**At1g64950 (cytochrome P450%2C family 89%2C subfamily A%2C polypeptide 5), Arabidopsis thaliana [AT1G64950]**

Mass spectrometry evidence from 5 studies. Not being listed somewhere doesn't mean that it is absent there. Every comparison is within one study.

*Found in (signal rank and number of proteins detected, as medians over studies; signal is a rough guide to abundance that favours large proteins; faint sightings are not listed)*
* root  no. 2100 of 7600 (3 studies, 1500 to 4400)

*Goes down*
* roots of 11-day-old Arabidopsis thaliana seedlings | 10 mM KNO3 vs 1 mM KNO3, in Col-0 wild type | 2.2x (n=4)

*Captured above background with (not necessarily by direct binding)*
* click-enriched newly synthesized proteins from Arabidopsis thaliana seedlings | AHA-labelled click enrichment vs no-AHA control | 2.6x (n=4)

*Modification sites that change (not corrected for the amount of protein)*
* K201 ubiquitination (K-ε-GG) (AT1G64950): 10-day-old Arabidopsis thaliana seedlings | dexamethasone (10 µM, 6 h, VND7 induction) vs mock, in VND7-VP16-GR line | 2.8x higher (n=4)
* K424 ubiquitination (K-ε-GG) (AT1G64950): 10-day-old Arabidopsis thaliana seedlings | dexamethasone (10 µM, 6 h, VND7 induction) vs mock, in VND7-VP16-GR line | 5.4x higher (n=4)